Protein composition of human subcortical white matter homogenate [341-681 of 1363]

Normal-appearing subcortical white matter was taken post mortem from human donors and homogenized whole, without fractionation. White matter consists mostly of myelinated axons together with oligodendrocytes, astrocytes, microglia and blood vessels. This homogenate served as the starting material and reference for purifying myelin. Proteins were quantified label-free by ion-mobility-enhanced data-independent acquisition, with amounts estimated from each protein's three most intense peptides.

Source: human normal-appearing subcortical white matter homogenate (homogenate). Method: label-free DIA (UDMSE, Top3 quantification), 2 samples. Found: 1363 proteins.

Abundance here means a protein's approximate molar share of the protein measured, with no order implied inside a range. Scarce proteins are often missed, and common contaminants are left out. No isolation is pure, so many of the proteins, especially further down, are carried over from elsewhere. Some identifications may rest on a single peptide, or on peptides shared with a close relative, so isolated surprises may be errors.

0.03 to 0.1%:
AARS1	annotated in: cytoplasm and nucleus
ABAT	annotated in: mitochondrion
ACAT1	annotated in: mitochondrion
ACAT2	annotated in: cytoplasm and cytosol
ACTR3	annotated in: cytoplasm and cytoskeleton
ADD3	annotated in: cytoplasm and cytoskeleton
AHCY	annotated in: cytoplasm and melanosome
AHNAK	annotated in: nucleus
AKR7A2	annotated in: mitochondrion and Golgi
ALAD	annotated in: cytoplasm and cytosol
ALDH1A1	annotated in: cytoplasm and cytosol
ANXA1	annotated in: nucleus and cytoplasm
ANXA11	annotated in: cytoplasm and melanosome
ANXA7
AP2A1	annotated in: cell membrane and membrane
AP2A2	annotated in: cell membrane and membrane
AP2B1	annotated in: cell membrane and membrane
ARF5	annotated in: Golgi and cytoplasm
ARL6IP5	annotated in: endoplasmic reticulum and cell membrane
ARL8B	annotated in: late endosome membrane and lysosome
ASAH1	annotated in: lysosome and secreted
ATM	annotated in: nucleus and cytoplasmic vesicle
ATP5F1C	annotated in: mitochondrion
ATP5MK	annotated in: mitochondrion
ATP5PB	annotated in: mitochondrion
ATP5PD	annotated in: mitochondrion
ATP5PO	annotated in: mitochondrion
ATP6V1G2	annotated in: melanosome and cytoplasmic vesicle
ATP6V1H	annotated in: cytoplasmic vesicle and clathrin-coated vesicle membrane
BSG	annotated in: melanosome and cell membrane
CADM3	annotated in: cell membrane and cell junction
CAMK2B	annotated in: cytoplasm and cytoskeleton
CAMK2G	annotated in: sarcoplasmic reticulum membrane
CAND1	annotated in: cytoplasm and nucleus
CAPS	annotated in: cytoplasm
CAPZA1	annotated in: cytoplasm and cytoskeleton
CAPZA2
CAPZB	annotated in: cytoplasm and cytoskeleton
CARNS1
CCDC57	annotated in: cytoplasm and cytoskeleton
CCT2	annotated in: cytoplasm
CCT3	annotated in: cytoplasm
CCT4	annotated in: cytoplasm and melanosome
CCT5	annotated in: cytoplasm and cytoskeleton
CCT6A	annotated in: cytoplasm
CCT7	annotated in: cytoplasm
CDS2	annotated in: endoplasmic reticulum
CILK1	annotated in: nucleus and cytoplasm
CISD1	annotated in: mitochondrion
CLTCL1	annotated in: cytoplasmic vesicle membrane and membrane
CMPK1	annotated in: nucleus and cytoplasm
CMTM5	annotated in: membrane
CNTNAP1	annotated in: membrane and cell junction
CNTRL	annotated in: cytoplasm and cytoskeleton
COMT	annotated in: cytoplasm and cell membrane
COPS5	annotated in: cytoplasm and cytosol
COX4I1	annotated in: mitochondrion
COX6C	annotated in: mitochondrion
CPNE3	annotated in: nucleus and cytoplasm
CRYL1	annotated in: cytoplasm
CRYZ	annotated in: cytoplasm
CYB5R3	annotated in: endoplasmic reticulum and mitochondrion
CYCS	annotated in: mitochondrion
DAG1	annotated in: secreted and extracellular space
DCLK1
DDAH2	annotated in: cytoplasm and mitochondrion
DDX3X	annotated in: cell membrane and nucleus
DLD	annotated in: mitochondrion and nucleus
DLST	annotated in: mitochondrion and nucleus
DPYSL4	annotated in: cytoplasm
DYNC1LI1	annotated in: cytoplasm and chromosome
DYNC1LI2	annotated in: cytoplasm and cytoskeleton
ECHS1	annotated in: mitochondrion
EIF3B	annotated in: cytoplasm and stress granule
EIF4A2
ENOPH1	annotated in: cytoplasm and nucleus
EPB41L1	annotated in: cytoplasm and cytoskeleton
ERCC6L2	annotated in: nucleus and cytoplasm
ETFA	annotated in: mitochondrion
FGF13	annotated in: nucleus and cytoplasm
FGG	annotated in: secreted
FH	annotated in: mitochondrion and cytoplasm
FHL1	annotated in: cytoplasm and nucleus
FMNL2	annotated in: cytoplasm
FN1	annotated in: secreted and extracellular space
FN3K
FTL	annotated in: cytoplasmic vesicle and autophagosome
GATD3B
GLUL	annotated in: cytoplasm and cytosol
GMFB
GNA13	annotated in: cell membrane and melanosome
GNAS	annotated in: cell membrane and apical cell membrane
GNB4
GPD1	annotated in: cytoplasm
GPX4	annotated in: mitochondrion and cytoplasm
GSTM2	annotated in: cytoplasm
GSTM3	annotated in: cytoplasm
GSTM4	annotated in: cytoplasm
H1-0	annotated in: nucleus and chromosome
H2AZ1	annotated in: nucleus and chromosome
HADHA	annotated in: mitochondrion
HADHB	annotated in: mitochondrion and endoplasmic reticulum
HBD
HDHD2
HEBP1	annotated in: cytoplasm
HINT3	annotated in: cytoplasm and nucleus
HK1	annotated in: mitochondrion and cytoplasm
HNRNPA1	annotated in: nucleus and cytoplasm
HNRNPC	annotated in: nucleus
HNRNPD	annotated in: nucleus and cytoplasm
HNRNPK	annotated in: cytoplasm and nucleus
HNRNPU	annotated in: nucleus and chromosome
HPRT1	annotated in: cytoplasm
HSP90AB4P	annotated in: cytoplasm
HSP90B1	annotated in: endoplasmic reticulum and sarcoplasmic reticulum lumen
HSPA1L
HSPA4	annotated in: cytoplasm
HSPA5	annotated in: endoplasmic reticulum and melanosome
HSPE1	annotated in: mitochondrion
HSPH1	annotated in: cytoplasm
IDH2	annotated in: mitochondrion
IDH3A	annotated in: mitochondrion
IGHG1	annotated in: secreted and cell membrane
IGKC	annotated in: secreted and cell membrane
IGLC6	annotated in: secreted and cell membrane
IMPA1	annotated in: cytoplasm
JAM3	annotated in: cell membrane and cell junction
KIF5C	annotated in: cytoplasm and cytoskeleton
KRT7	annotated in: cytoplasm
LAP3	annotated in: cytoplasm
LHPP	annotated in: cytoplasm and nucleus
LLGL1	annotated in: early endosome membrane and Golgi
LSAMP	annotated in: cell membrane
LYN	annotated in: cell membrane and nucleus
LYNX1	annotated in: cell membrane and cell projection
MAP4	annotated in: cytoplasm and cytoskeleton
MAP6D1	annotated in: Golgi and cytoplasm
MAPK3	annotated in: cytoplasm and nucleus
MAPRE2	annotated in: cytoplasm and cytoskeleton
MARCKSL1	annotated in: cytoplasm and cytoskeleton
MGST3	annotated in: mitochondrion
MRTO4	annotated in: nucleus and nucleolus
MSN	annotated in: cell membrane and cytoplasm
MTHFD1	annotated in: cytoplasm
MYL12A
MYO1D	annotated in: cytoplasm and perikaryon
NAP1L1	annotated in: nucleus and melanosome
NAPA	annotated in: cell membrane
NAPB	annotated in: membrane
NDUFA4	annotated in: mitochondrion
NDUFS1	annotated in: mitochondrion
NDUFS5	annotated in: mitochondrion
NUTF2	annotated in: cytoplasm and cytosol
OTUB1	annotated in: cytoplasm
P0DOX5 Immunoglobulin gamma-1 heavy chain	annotated in: secreted and cell membrane
PACSIN1	annotated in: cytoplasm and cell projection
PAFAH1B1	annotated in: cytoplasm and cytoskeleton
PAFAH1B2	annotated in: cytoplasm
PCBP1	annotated in: nucleus and cytoplasm
PDHB	annotated in: mitochondrion
PDIA3	annotated in: endoplasmic reticulum and melanosome
PEA15	annotated in: cytoplasm
PGAM2
PGRMC1	annotated in: microsome membrane and smooth endoplasmic reticulum membrane
PHB2	annotated in: mitochondrion and cytoplasm
PHLDB2	annotated in: cytoplasm and cell cortex
PIN1	annotated in: nucleus and cytoplasm
PITX2	annotated in: nucleus and cytoplasm
PMVK	annotated in: cytoplasm and cytosol
PPP1CB	annotated in: cytoplasm and nucleus
PPP2CB	annotated in: cytoplasm and nucleus
PPP2R3B	annotated in: nucleus
PPP3CA	annotated in: cytoplasm and cell membrane
PPP4C	annotated in: cytoplasm and nucleus
PRNP	annotated in: cell membrane and Golgi
PRPH	annotated in: cytoplasm and cytoskeleton
PRPS1
PSAP	annotated in: lysosome and secreted
PYGM
RAB10	annotated in: cytoplasmic vesicle membrane and Golgi
RAB14	annotated in: recycling endosome and early endosome membrane
RAB1A	annotated in: Golgi and endoplasmic reticulum
RAB1B	annotated in: cytoplasm and membrane
RAB2A	annotated in: endoplasmic reticulum and melanosome
RAB5B	annotated in: cell membrane and early endosome membrane
RAB6A	annotated in: Golgi and cytoplasmic vesicle
RAP1B	annotated in: cell membrane and cytoplasm
RAP1GDS1	annotated in: cytoplasm and cytosol
REEP5	annotated in: endoplasmic reticulum and sarcoplasmic reticulum membrane
RIDA	annotated in: cytoplasm and nucleus
RTN1	annotated in: endoplasmic reticulum and Golgi
RUFY3	annotated in: cytoplasm and endomembrane system
S100A13	annotated in: cytoplasm and secreted
SELENBP1	annotated in: nucleus and cytoplasm
SEPTIN11	annotated in: cytoplasm and cytoskeleton
SEPTIN9	annotated in: cytoplasm and cytoskeleton
SET	annotated in: cytoplasm and cytosol
SH3GL2	annotated in: cytoplasm and membrane
SKP1
SLC1A2	annotated in: cell membrane
SLC25A4	annotated in: mitochondrion and membrane
SLC25A5	annotated in: mitochondrion and membrane
SLC25A6	annotated in: mitochondrion and membrane
SLC3A2	annotated in: apical cell membrane and cell membrane
SLC44A2	annotated in: cell membrane and mitochondrion
SNAP25	annotated in: cytoplasm and perinuclear region
SNCG	annotated in: cytoplasm and perinuclear region
STIP1	annotated in: cytoplasm and nucleus
STXBP2
SYNE2	annotated in: nucleus and sarcoplasmic reticulum membrane
SYPL1	annotated in: cytoplasmic vesicle membrane and melanosome
TAGLN3
TAOK2	annotated in: cytoplasmic vesicle membrane and cytoplasm
TBCB	annotated in: cytoplasm and cytoskeleton
TCEAL8	annotated in: nucleus
TMOD2	annotated in: cytoplasm and cytoskeleton
TPM3	annotated in: cytoplasm and cytoskeleton
TPP1	annotated in: lysosome and melanosome
TPT1	annotated in: cytoplasm
TUFM	annotated in: mitochondrion
UBE2N	annotated in: nucleus and cytoplasm
UBE2V1	annotated in: nucleus
UGP2	annotated in: cytoplasm
UQCRC1	annotated in: mitochondrion
USP5	annotated in: cytoplasm and stress granule
VAMP3	annotated in: early endosome membrane and recycling endosome membrane
VAPA	annotated in: endoplasmic reticulum and cell membrane
VDAC3	annotated in: mitochondrion and membrane
WDR1	annotated in: cytoplasm and cytoskeleton

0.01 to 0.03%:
ACLY	annotated in: cytoplasm and cytosol
ACOT13	annotated in: cytoplasm and cytosol
ACTR1B	annotated in: cytoplasm and cytoskeleton
ACTR2	annotated in: cytoplasm and cytoskeleton
ADD2	annotated in: cytoplasm and cytoskeleton
AHCYL1	annotated in: endoplasmic reticulum and cytoplasm
AKAP12	annotated in: cytoplasm and cell cortex
ALDH5A1	annotated in: mitochondrion
AP2M1	annotated in: cell membrane and membrane
ARPC4	annotated in: cytoplasm and cytoskeleton
ASPA	annotated in: cytoplasm and nucleus
ATIC	annotated in: cytoplasm and cytosol
ATL1	annotated in: endoplasmic reticulum and Golgi
ATP1B2	annotated in: cell membrane
ATP5MF	annotated in: mitochondrion
BLVRB	annotated in: cytoplasm
C1QBP	annotated in: mitochondrion and nucleus
CAP2	annotated in: cell membrane
CAPN1	annotated in: cytoplasm and cell membrane
CAPNS1	annotated in: cytoplasm and cell membrane
CCT8	annotated in: cytoplasm and cytoskeleton
CETN3	annotated in: cytoplasm and cytoskeleton
CLU	annotated in: secreted and cytoplasm
CNTN2	annotated in: cell membrane
CORO1A	annotated in: cytoplasm and cytoskeleton
CSE1L	annotated in: cytoplasm and nucleus
CUTA
CYC1	annotated in: mitochondrion
DARS1	annotated in: cytoplasm and cytosol
DCTN3	annotated in: cytoplasm and cytoskeleton
DNM3	annotated in: cytoplasm and cytoskeleton
DYNC1I2	annotated in: cytoplasm and cytoskeleton
EIF4G2
EIF4H	annotated in: cytoplasm and perinuclear region
EIF5A2	annotated in: cytoplasm and nucleus
EPHX1	annotated in: microsome membrane and endoplasmic reticulum
ERLIN1	annotated in: endoplasmic reticulum
FASN	annotated in: cytoplasm and melanosome
GAS7	annotated in: cytoplasm
GLOD4	annotated in: mitochondrion
GLS	annotated in: mitochondrion and cytoplasm
GSS
HAGH	annotated in: mitochondrion and cytoplasm
HMCN2	annotated in: secreted and extracellular space
HSD17B12	annotated in: endoplasmic reticulum
HSP90AB2P	annotated in: cytoplasm
INF2	annotated in: cytoplasm and perinuclear region
KBTBD11
KIF21A	annotated in: cytoplasm and cytoskeleton
KPNB1	annotated in: cytoplasm and nucleus
KRAS	annotated in: cell membrane and endomembrane system
MAPRE1	annotated in: cytoplasm and cytoskeleton
MAPRE3	annotated in: cytoplasm and cytoskeleton
MYL6
NCDN	annotated in: cytoplasm and cytosol
NCL	annotated in: nucleus and nucleolus
NHERF1	annotated in: cytoplasm and apical cell membrane
NINJ2	annotated in: cell membrane
NKX2-5	annotated in: nucleus
NNT	annotated in: mitochondrion
NPM1	annotated in: nucleus and nucleolus
NTM	annotated in: cell membrane
OLA1	annotated in: cytoplasm and nucleus
OXCT1	annotated in: mitochondrion
P2RX7	annotated in: cell membrane
PAICS
PCBP2	annotated in: nucleus and cytoplasm
PDHA1	annotated in: mitochondrion
PGAM4
PGLS	annotated in: cytoplasm
PHB1	annotated in: mitochondrion and nucleus
PHPT1	annotated in: cytoplasm
PLIN3	annotated in: lipid droplet and endosome membrane
PPA1	annotated in: cytoplasm
PPIB	annotated in: virion and endoplasmic reticulum
PPP2R2A
PRKAR1A	annotated in: cell membrane
PRKCA	annotated in: cytoplasm and cell membrane
PRKCB	annotated in: cytoplasm and nucleus
PRKCH	annotated in: cytoplasm
PTPA	annotated in: cytoplasm and nucleus
PURA	annotated in: nucleus
RAB11B	annotated in: recycling endosome membrane and cytoplasmic vesicle
RAB5C	annotated in: cell membrane and early endosome membrane
RAP2A	annotated in: midbody and cell projection
RPS11	annotated in: cytoplasm and nucleus
RPS3	annotated in: cytoplasm and nucleus
RPS4X	annotated in: cytoplasm and nucleus
SARS1	annotated in: cytoplasm and nucleus
SDHA	annotated in: mitochondrion
SFXN1	annotated in: mitochondrion
SLC25A12	annotated in: mitochondrion
SNAP91	annotated in: cell membrane and membrane
SORD	annotated in: mitochondrion and cell projection
SPTBN2	annotated in: cytoplasm and cytoskeleton
SPTBN4	annotated in: cytoplasm and cytoskeleton
STK39	annotated in: cytoplasm and nucleus
STRAP	annotated in: cytoplasm and nucleus
STX1A	annotated in: cytoplasmic vesicle and secretory vesicle
STXBP6	annotated in: cytoplasm and membrane
SYNJ1	annotated in: cytoplasm and perinuclear region
TCP1	annotated in: cytoplasm and cytosol
TGIF1	annotated in: nucleus
TPM1	annotated in: cytoplasm and cytoskeleton
TXNL1	annotated in: cytoplasm and nucleus
UBE2D3	annotated in: cell membrane and endosome membrane
UBXN6	annotated in: cytoplasm and cytosol
UQCRFS1	annotated in: mitochondrion
VAMP2	annotated in: cytoplasmic vesicle and secretory vesicle
VAPB	annotated in: endoplasmic reticulum
VPS13C	annotated in: mitochondrion and lipid droplet
WARS1	annotated in: cytoplasm